## CCDC124 – Coiled-coil domain containing 124, Macaca mulatta

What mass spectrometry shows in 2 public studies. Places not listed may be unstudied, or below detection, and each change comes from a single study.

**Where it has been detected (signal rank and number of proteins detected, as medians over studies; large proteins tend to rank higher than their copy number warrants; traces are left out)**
- pancreas  no. 1500 of 5300 (1 study)
- thymus  no. 2100 of 6800 (1 study)
- cecum  no. 2200 of 6500 (1 study)
- skin of back  no. 2000 of 5300 (1 study)
- ileocecum  no. 2000 of 5300 (1 study)
- ovary  no. 2000 of 4400 (1 study)
- hypothalamus  no. 2500 of 6100 (1 study)
- aortic arch  no. 2300 of 4800 (1 study)
- hippocampus  no. 2500 of 5800 (1 study)
- frontal pole  no. 2600 of 6000 (1 study)
- superior temporal gyrus  no. 2600 of 6000 (1 study)
- uterus  no. 2400 of 4800 (1 study)
- supramarginal gyrus  no. 2800 of 6200 (1 study)
- adrenal gland  no. 3000 of 7100 (1 study)
- stomach  no. 3100 of 6600 (1 study)
- lung  no. 3000 of 6200 (1 study)
- spleen  no. 3200 of 6400 (1 study)
- carotid artery  no. 2800 of 4500 (1 study)
- duodenum  no. 3200 of 5900 (1 study)
- liver  no. 3100 of 4900 (1 study)
- fallopian tube  no. 3900 of 6400 (1 study)
- pituitary gland  no. 4800 of 7200 (1 study)

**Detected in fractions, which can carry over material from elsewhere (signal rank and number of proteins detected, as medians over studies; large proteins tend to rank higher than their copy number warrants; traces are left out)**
- prefrontal cortex, heat-stable fraction  no. 330 of 1200 (1 study)